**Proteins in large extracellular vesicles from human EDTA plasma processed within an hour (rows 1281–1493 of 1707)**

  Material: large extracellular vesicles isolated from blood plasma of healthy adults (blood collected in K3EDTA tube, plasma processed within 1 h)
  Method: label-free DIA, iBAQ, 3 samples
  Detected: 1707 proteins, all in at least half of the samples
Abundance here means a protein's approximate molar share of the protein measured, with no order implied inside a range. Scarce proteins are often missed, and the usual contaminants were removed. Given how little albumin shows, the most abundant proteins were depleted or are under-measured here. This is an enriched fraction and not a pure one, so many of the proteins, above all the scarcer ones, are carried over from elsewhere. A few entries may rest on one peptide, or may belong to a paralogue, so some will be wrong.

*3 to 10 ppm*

| Gene | Name | Known location |
| --- | --- | --- |
| ANKFY1 | Rabankyrin-5 | cytoplasm and endosome membrane |
| ANO10 | Anoctamin-10 | cell membrane |
| ARL15 | ADP-ribosylation factor-like protein 15 |  |
| ARR3 | Arrestin-C | photoreceptor inner segment and cell projection |
| ATL1 | Atlastin-1 | endoplasmic reticulum and Golgi |
| BROX | BRO1 domain-containing protein BROX | nucleus |
| C4B | Complement C4-B | secreted and synapse |
| CAB39 | Calcium-binding protein 39 | cytoplasm |
| CAPN7 | Calpain-7 | nucleus |
| CAST | Calpastatin |  |
| CBR1 | Carbonyl reductase [NADPH] 1 | cytoplasm |
| CDK2 | Cyclin-dependent kinase 2 | cytoplasm and cytoskeleton |
| CEACAM5 | Cell adhesion molecule CEACAM5 | cell membrane and apical cell membrane |
| CENPL | Centromere protein L | nucleus and chromosome |
| CPT1A | Carnitine O-palmitoyltransferase 1, liver isoform | mitochondrion |
| CSNK1G3 | Casein kinase I isoform gamma-3 | cytoplasm |
| CTDSP1 | Carboxy-terminal domain RNA polymerase II polypeptide A small phosphatase 1 | nucleus |
| CUL2 | Cullin-2 | nucleus |
| CXCR4 | C-X-C chemokine receptor type 4 | cell membrane and cell junction |
| CYC1 | Cytochrome c1, heme protein, mitochondrial | mitochondrion |
| DCTN4 | Dynactin subunit 4 | cytoplasm and cytoskeleton |
| DNAJB1 | DnaJ homolog subfamily B member 1 | cytoplasm and nucleus |
| EEF2 | Elongation factor 2 | cytoplasm and nucleus |
| EHBP1L1 | EH domain-binding protein 1-like protein 1 | endosome |
| EIF2S3 | Eukaryotic translation initiation factor 2 subunit 3 | cytoplasm and cytosol |
| EIF4A1 | Eukaryotic initiation factor 4A-I | cytoplasm and perinuclear region |
| FAS | Tumor necrosis factor receptor superfamily member 6 | cell membrane and membrane raft |
| FBXO7 | F-box only protein 7 | cytoplasm and nucleus |
| FCGR3A | Low affinity immunoglobulin gamma Fc region receptor III-A | cell membrane and secreted |
| FETUB | Fetuin-B | secreted |
| GGT1 | Glutathione hydrolase 1 proenzyme | cell membrane |
| GOT2 | Aspartate aminotransferase, mitochondrial | mitochondrion and cell membrane |
| HPCAL1 | Hippocalcin-like protein 1 | membrane |
| ICAM1 | Intercellular adhesion molecule 1 | membrane |
| IDH1 | Isocitrate dehydrogenase [NADP] cytoplasmic | cytoplasm and cytosol |
| IGKV6-21 | Immunoglobulin kappa variable 6-21 | secreted and cell membrane |
| ITGAM | Integrin alpha-M | cell membrane and membrane raft |
| ITGB5 | Integrin beta-5 | cell membrane |
| KCNAB1 | Voltage-gated potassium channel subunit beta-1 | cytoplasm and membrane |
| MCEMP1 | Mast cell-expressed membrane protein 1 | membrane |
| MTAP | S-methyl-5'-thioadenosine phosphorylase | cytoplasm and nucleus |
| NAGK | N-acetyl-D-glucosamine kinase |  |
| NCK1 | SH2/SH3 adapter protein NCK1 | cytoplasm and endoplasmic reticulum |
| NECTIN1 | Nectin-1 | cell membrane and cell junction |
| NHLRC2 | NHL repeat-containing protein 2 | cytoplasm and cytosol |
| NIBAN1 | Protein Niban 1 | cytoplasm and membrane |
| NUDT3 | Diphosphoinositol polyphosphate phosphohydrolase 1 | cytoplasm and nucleus |
| PAFAH1B1 | Platelet-activating factor acetylhydrolase IB subunit beta | cytoplasm and cytoskeleton |
| PLXNB2 | Plexin-B2 | cell membrane |
| PPP1R9B | Neurabin-2 | cytoplasm and cytoskeleton |
| PRTFDC1 | Phosphoribosyltransferase domain-containing protein 1 |  |
| RNF11 | RING finger protein 11 | early endosome and recycling endosome |
| RTN3 | Reticulon-3 | endoplasmic reticulum and Golgi |
| SERINC3 | Serine incorporator 3 | cell membrane and Golgi |
| SERPINA5 | Plasma serine protease inhibitor | secreted and extracellular space |
| SERPINA7 | Thyroxine-binding globulin | secreted |
| SFXN3 | Sideroflexin-3 | mitochondrion |
| SLAIN2 | SLAIN motif-containing protein 2 | cytoplasm and cytoskeleton |
| SSC5D | Soluble scavenger receptor cysteine-rich domain-containing protein SSC5D | secreted and cytoplasm |
| STK10 | Serine/threonine-protein kinase 10 | cell membrane |
| STK38 | Serine/threonine-protein kinase 38 | nucleus and cytoplasm |
| STRAP | Serine-threonine kinase receptor-associated protein | cytoplasm and nucleus |
| TANGO2 | Transport and Golgi organization protein 2 homolog | cytoplasm and mitochondrion |
| TAP1 | Antigen peptide transporter 1 | endoplasmic reticulum |
| THOC2 | THO complex subunit 2 | nucleus and cytoplasm |
| TMEM256 | Transmembrane protein 256 | membrane |
| TRAPPC5 | Trafficking protein particle complex subunit 5 | Golgi and endoplasmic reticulum |
| TSNAX | Translin-associated protein X | cytoplasm and perinuclear region |
| UBA7 | Ubiquitin-like modifier-activating enzyme 7 | cytoplasm and nucleus |
| UBR4 | E3 ubiquitin-protein ligase UBR4 | cytoplasm and cytoskeleton |
| UNC45A | Protein unc-45 homolog A | cytoplasm and perinuclear region |
| YKT6 | Synaptobrevin homolog YKT6 | cytoplasm and cytosol |

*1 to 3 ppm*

| Gene name | Description | Known location |
| --- | --- | --- |
| ABCC1 | Multidrug resistance-associated protein 1 | cell membrane and basolateral cell membrane |
| ABHD10 | Palmitoyl-protein thioesterase ABHD10, mitochondrial | mitochondrion |
| ACSL4 | Long-chain-fatty-acid--CoA ligase 4 | mitochondrion and peroxisome |
| ADH5 | Alcohol dehydrogenase class-3 | cytoplasm |
| AGA | N(4)-(beta-N-acetylglucosaminyl)-L-asparaginase | lysosome |
| AIMP1 | Aminoacyl tRNA synthase complex-interacting multifunctional protein 1 | nucleus and cytoplasm |
| AP1M1 | AP-1 complex subunit mu-1 | Golgi and cytoplasmic vesicle |
| APLP2 | Amyloid beta precursor like protein 2 | cell membrane and nucleus |
| APOOL | MICOS complex subunit MIC27 | mitochondrion |
| ARPC5L | Actin-related protein 2/3 complex subunit 5-like protein | cytoplasm and cytoskeleton |
| ASAP1 | Arf-GAP with SH3 domain, ANK repeat and PH domain-containing protein 1 | cytoplasm and membrane |
| ATL3 | Atlastin-3 | endoplasmic reticulum |
| ATP11A | Phospholipid-transporting ATPase IH | cell membrane and early endosome |
| ATP1B1 | Sodium/potassium-transporting ATPase subunit beta-1 | cell membrane and apical cell membrane |
| ATP6V1B2 | V-type proton ATPase subunit B, brain isoform | apical cell membrane and melanosome |
| ATP6V1E1 | V-type proton ATPase subunit E 1 | apical cell membrane and cytoplasmic vesicle |
| BAG2 | BAG family molecular chaperone regulator 2 |  |
| BAG6 | Large proline-rich protein BAG6 | cytoplasm and cytosol |
| BCL2L1 | Bcl-2-like protein 1 | mitochondrion and cytoplasmic vesicle |
| BTN3A1 | Butyrophilin subfamily 3 member A1 | cell membrane |
| CALCOCO1 | Calcium-binding and coiled-coil domain-containing protein 1 | cytoplasm and nucleus |
| CARS1 | Cysteine--tRNA ligase, cytoplasmic | cytoplasm |
| CD244 | Natural killer cell receptor 2B4 | membrane and cell membrane |
| CD3D | T-cell surface glycoprotein CD3 delta chain | cell membrane |
| CD81 | CD81 antigen | cell membrane and basolateral cell membrane |
| CDV3 | Protein CDV3 homolog | cytoplasm |
| COMT | Catechol O-methyltransferase | cytoplasm and cell membrane |
| CPOX | Oxygen-dependent coproporphyrinogen-III oxidase, mitochondrial | mitochondrion |
| CPVL | Probable serine carboxypeptidase CPVL |  |
| CRTAC1 | Cartilage acidic protein 1 | secreted and extracellular space |
| CTSZ | Cathepsin Z | lysosome |
| DENR | Density-regulated protein | cytoplasm |
| DNAJC3 | DnaJ homolog subfamily C member 3 | endoplasmic reticulum |
| DNASE1L1 | Deoxyribonuclease-1-like 1 | endoplasmic reticulum |
| DNPEP | Aspartyl aminopeptidase | cytoplasm |
| DPYS | Dihydropyrimidinase |  |
| DSP | Desmoplakin | cell junction and desmosome |
| DYNC1H1 | Cytoplasmic dynein 1 heavy chain 1 | cytoplasm and cytoskeleton |
| EHD4 | EH domain-containing protein 4 | early endosome membrane and recycling endosome membrane |
| EIF3B | Eukaryotic translation initiation factor 3 subunit B | cytoplasm and stress granule |
| ELMO1 | Engulfment and cell motility protein 1 | cytoplasm and cell membrane |
| EMC2 | ER membrane protein complex subunit 2 | endoplasmic reticulum |
| ENPP4 | Bis(5'-adenosyl)-triphosphatase ENPP4 | cell membrane |
| EPS15 | Epidermal growth factor receptor substrate 15 | cytoplasm and cell membrane |
| ERBIN | Erbin | cell junction and hemidesmosome |
| ETFA | Electron transfer flavoprotein subunit alpha, mitochondrial | mitochondrion |
| FKBP3 | Peptidyl-prolyl cis-trans isomerase FKBP3 | nucleus |
| FLII | Protein flightless-1 homolog | nucleus and cytoplasm |
| FN3KRP | Ketosamine-3-kinase |  |
| FRMD4B | FERM domain-containing protein 4B | cytoplasm and cytoskeleton |
| GARS1 | Glycine--tRNA ligase | cytoplasm and cell projection |
| GNAI1 | Guanine nucleotide-binding protein G(i) subunit alpha-1 | nucleus and cytoplasm |
| GRIPAP1 | GRIP1-associated protein 1 | early endosome membrane and recycling endosome membrane |
| GRK6 | G protein-coupled receptor kinase 6 | membrane |
| GSPT1 | Eukaryotic peptide chain release factor GTP-binding subunit ERF3A |  |
| HACD3 | Very-long-chain (3R)-3-hydroxyacyl-CoA dehydratase 3 | endoplasmic reticulum |
| HADHA | Trifunctional enzyme subunit alpha, mitochondrial | mitochondrion |
| HBQ1 | Hemoglobin subunit theta-1 |  |
| HDHD2 | Haloacid dehalogenase-like hydrolase domain-containing protein 2 |  |
| HGS | Hepatocyte growth factor-regulated tyrosine kinase substrate | cytoplasm and early endosome membrane |
| ISOC1 | Isochorismatase domain-containing protein 1 |  |
| ITGAV | Integrin alpha-V | cell membrane and cell junction |
| IVD | Isovaleryl-CoA dehydrogenase, mitochondrial | mitochondrion |
| KARS1 | Lysine--tRNA ligase | cytoplasm and cytosol |
| LBP | Lipopolysaccharide-binding protein | secreted and cytoplasmic granule membrane |
| LMAN2L | VIP36-like protein | endoplasmic reticulum and Golgi |
| LNPK | Endoplasmic reticulum junction formation protein lunapark | endoplasmic reticulum |
| LRBA | Lipopolysaccharide-responsive and beige-like anchor protein | cell membrane and endoplasmic reticulum |
| LRRC32 | Transforming growth factor beta activator LRRC32 | cell membrane and cell surface |
| LRRC57 | Leucine-rich repeat-containing protein 57 | membrane |
| MGLL | Monoglyceride lipase | cytoplasm and cytosol |
| MMP9 | Matrix metalloproteinase-9 | secreted and extracellular space |
| MYO1G | Unconventional myosin-Ig | cell membrane and cell projection |
| NARS1 | Asparagine--tRNA ligase, cytoplasmic | cytoplasm |
| NCKAP1 | Nck-associated protein 1 | cell membrane and cell projection |
| NIT1 | Deaminated glutathione amidase | mitochondrion and cytoplasm |
| PAWR | PRKC apoptosis WT1 regulator protein | cytoplasm and nucleus |
| PCYOX1L | Prenylcysteine oxidase 1-like | secreted |
| PDLIM5 | PDZ and LIM domain protein 5 | postsynaptic density and presynapse |
| PIEZO1 | Piezo-type mechanosensitive ion channel component 1 | endoplasmic reticulum and cell membrane |
| PITPNB | Phosphatidylinositol transfer protein beta isoform | Golgi and endoplasmic reticulum |
| PKP1 | Plakophilin-1 | cell junction and desmosome |
| PPA2 | Inorganic pyrophosphatase 2, mitochondrial | mitochondrion |
| PPCS | Phosphopantothenate--cysteine ligase |  |
| PPM1B | Protein phosphatase 1B | cytoplasm and cytosol |
| PPP1CC | Serine/threonine-protein phosphatase PP1-gamma catalytic subunit | cytoplasm and nucleus |
| PPP3CB | Serine/threonine-protein phosphatase 2B catalytic subunit beta isoform | cytoplasm |
| PRKAA1 | 5'-AMP-activated protein kinase catalytic subunit alpha-1 | cytoplasm and nucleus |
| PRKCD | Protein kinase C delta type | cytoplasm and perinuclear region |
| PRKG1 | cGMP-dependent protein kinase 1 | cytoplasm |
| PTPN1 | Tyrosine-protein phosphatase non-receptor type 1 | endoplasmic reticulum |
| RAP1GAP2 | Rap1 GTPase-activating protein 2 | cytoplasm and perinuclear region |
| RNASE3 | Eosinophil cationic protein | secreted |
| RPL13 | Large ribosomal subunit protein eL13 | cytoplasm |
| RPL7A | Large ribosomal subunit protein eL8 | cytoplasm |
| RPS3 | Small ribosomal subunit protein uS3 | cytoplasm and nucleus |
| SCAMP1 | Secretory carrier-associated membrane protein 1 | Golgi and recycling endosome membrane |
| SDF2L1 | Stromal cell-derived factor 2-like protein 1 | endoplasmic reticulum |
| SDHB | Succinate dehydrogenase [ubiquinone] iron-sulfur subunit, mitochondrial | mitochondrion |
| SEC31A | Protein transport protein Sec31A | cytoplasm and cytoplasmic vesicle |
| SERPINA4 | Kallistatin | secreted |
| SERPINA6 | Corticosteroid-binding globulin | secreted |
| SERPINE1 | Plasminogen activator inhibitor 1 | secreted |
| SERPINE2 | Glia-derived nexin | secreted and extracellular space |
| SGTA | Small glutamine-rich tetratricopeptide repeat-containing protein alpha | cytoplasm and nucleus |
| SH3KBP1 | SH3 domain-containing kinase-binding protein 1 | cytoplasm and cytoskeleton |
| SNX1 | Sorting nexin-1 | endosome membrane and Golgi |
| SPPL2A | Signal peptide peptidase-like 2A | late endosome membrane and lysosome |
| STAT3 | Signal transducer and activator of transcription 3 | cytoplasm and nucleus |
| STK26 | Serine/threonine-protein kinase 26 | cytoplasm and Golgi |
| STX12 | Syntaxin-12 | endosome membrane and Golgi |
| STXBP5 | Syntaxin-binding protein 5 | cytoplasm and cell membrane |
| TAGLN3 | Transgelin-3 |  |
| TM9SF3 | Transmembrane 9 superfamily member 3 | membrane |
| TMC6 | Transmembrane channel-like protein 6 | endoplasmic reticulum and Golgi |
| TMPPE | Transmembrane protein with metallophosphoesterase domain | membrane |
| TMX4 | Thioredoxin-related transmembrane protein 4 | nucleus and endoplasmic reticulum |
| TNIK | TRAF2 and NCK-interacting protein kinase | nucleus and cytoplasm |
| TPD52L2 | Tumor protein D54 |  |
| TRAPPC4 | Trafficking protein particle complex subunit 4 | postsynaptic cell membrane and Golgi |
| TRPC6 | Short transient receptor potential channel 6 | cell membrane |
| TTC1 | Tetratricopeptide repeat protein 1 |  |
| TXNDC17 | Thioredoxin domain-containing protein 17 | cytoplasm |
| UBE2M | NEDD8-conjugating enzyme Ubc12 |  |
| UBL4A | Ubiquitin-like protein 4A | cytoplasm and cytosol |
| UFD1 | Ubiquitin recognition factor in ER-associated degradation protein 1 | nucleus and cytoplasm |
| UQCRC2 | Cytochrome b-c1 complex subunit 2, mitochondrial | mitochondrion |
| VAV1 | Proto-oncogene vav |  |
| VBP1 | Prefoldin subunit 3 | cytoplasm and nucleus |
| VPS13A | Intermembrane lipid transfer protein VPS13A | mitochondrion and endoplasmic reticulum |
| VPS13C | Intermembrane lipid transfer protein VPS13C | mitochondrion and lipid droplet |
| VPS26B | Vacuolar protein sorting-associated protein 26B | cytoplasm and membrane |
| VPS35 | Vacuolar protein sorting-associated protein 35 | cytoplasm and membrane |
| VPS4B | Vacuolar protein sorting-associated protein 4B | late endosome membrane |
| WDR91 | WD repeat-containing protein 91 | early endosome membrane and late endosome membrane |
| XPNPEP1 | Xaa-Pro aminopeptidase 1 | cytoplasm and cytosol |
| XPO1 | Exportin-1 | cytoplasm and nucleus |
| XPO7 | Exportin-7 | cytoplasm and nucleus |
| XRN1 | 5'-3' exoribonuclease 1 | cytoplasm |
| YBX3 | Y-box-binding protein 3 | cytoplasm and nucleus |
| ZC3HAV1 | Zinc finger CCCH-type antiviral protein 1 | cytoplasm and nucleus |